Title: Sortase A (srtA), Staphylococcus aureus [Q2FV99]

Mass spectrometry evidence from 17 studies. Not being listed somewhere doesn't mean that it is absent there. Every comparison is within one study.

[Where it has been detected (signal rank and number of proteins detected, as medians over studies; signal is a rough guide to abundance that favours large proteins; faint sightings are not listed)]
• cultured cells: no. 780 of 1500 (15 studies, middle half 620 to 870)

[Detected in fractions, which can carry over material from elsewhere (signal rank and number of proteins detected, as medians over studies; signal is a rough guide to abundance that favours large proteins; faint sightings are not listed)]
• cultured cells, cell surface: no. 120 of 750 (1 study)

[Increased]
• 6 µM L15 (5 h) vs DMSO [Staphylococcus aureus USA300 Lac (JE2) cells]: 1.8× (n=4)

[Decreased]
• monensin-resistant mutant 4 vs susceptible parent strain [Staphylococcus aureus USA300 JE2 strains grown in Mueller-Hinton broth]: 1.3× (n=2)
• 16 h vs 3 h of growth [secreted proteins from Staphylococcus aureus USA300 LAC cultures grown in TSB]: 2.2× (n=4)
• growth in milk vs growth on BHI [Staphylococcus aureus JE2 (MRSA) cultures grown on agar]: 1.6× (n=5)

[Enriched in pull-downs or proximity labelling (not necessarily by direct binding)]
• MpPPyneOX probe pull-down vs DMSO control pull-down [streptavidin pull-downs of desthiobiotin-clicked proteins from Staphylococcus aureus NCTC 8325 cells]: 4.9× (n=3)